FAM83 domain-containing protein (FAM83H) in Gallus gallus

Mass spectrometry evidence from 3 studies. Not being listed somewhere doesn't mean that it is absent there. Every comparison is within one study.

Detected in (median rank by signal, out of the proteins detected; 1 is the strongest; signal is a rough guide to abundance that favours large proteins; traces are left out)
• liver; no. 640 of 1200 (1 study)
• bursa of Fabricius (Gallus gallus with Reticuloendotheliosis virus); no. 3800 of 5600 (1 study)

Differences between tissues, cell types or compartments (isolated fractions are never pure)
• migrasomes (collagen) vs cell body, in Gallus gallus embryo cells: 3.1x lower (n=3)
• migrasomes (trypsin) vs cell body, in Gallus gallus embryo cells: 2.8x lower (n=2)